Title: LOC409368 (interferon-related developmental regulator 1-like), Apis mellifera

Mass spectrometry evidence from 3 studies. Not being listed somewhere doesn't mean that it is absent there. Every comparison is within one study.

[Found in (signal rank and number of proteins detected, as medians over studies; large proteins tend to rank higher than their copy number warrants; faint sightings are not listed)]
venom  no. 160 of 450 (1 study)
sperm  no. 690 of 3400 (1 study)
whole body  no. 610 of 1700 (1 study)